P2 NADP-dependent alkenal double bond reductase P2 in Arabidopsis thaliana

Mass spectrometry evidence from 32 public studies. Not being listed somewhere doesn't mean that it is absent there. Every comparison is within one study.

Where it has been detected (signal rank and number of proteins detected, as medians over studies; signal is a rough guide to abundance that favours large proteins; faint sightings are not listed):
leaf epidermis (Arabidopsis thaliana with Fusarium graminearum) [#480 of 3600 (1 study)]
leaf epidermis [#630 of 3700 (1 study)]
cell suspension culture [#730 of 4800 (1 study)]
seedling (Arabidopsis thaliana with Actinacidiphila bryophytorum) [#1000 of 2400 (1 study)]
seedling (Arabidopsis thaliana with Actinacidiphila cocklensis) [#1100 of 2400 (1 study)]
rosette [#1700 of 4600 (2 studies, 1300 to 2000)]
seedling [#2000 of 5200 (10 studies, middle half 1500 to 3400)]
seed [#2800 of 7800 (1 study)]
leaf [#1900 of 2900 (6 studies, 880 to 1900)]
shoot [#2800 of 6000 (3 studies, 2500 to 2900)]
whole plant [#2900 of 4800 (4 studies, 2200 to 6800)]
cultured cells [#2900 of 4700 (2 studies, 1800 to 4100)]
root [#4200 of 7600 (3 studies, 2500 to 4400)]

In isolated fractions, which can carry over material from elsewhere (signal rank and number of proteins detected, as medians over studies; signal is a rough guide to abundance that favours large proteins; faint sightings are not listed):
cell suspension culture, soluble fraction [#530 of 6000 (1 study)]

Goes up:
leaves of 28-day-old Arabidopsis thaliana plants | pNHP2 line vs wild type | 1.6× (n=3)
seedlings of Arabidopsis thaliana Col-0 | 150 mM NaCl for 2 days vs untreated, in Col-0 | 1.7× (n=3)
Arabidopsis thaliana plants | nitrogen starvation vs control with nitrogen, in atg7 knockout | 1.7× (n=4)
Arabidopsis thaliana plants | nitrogen starvation vs control with nitrogen, in atg8 nine-gene mutant | 1.7× (n=4)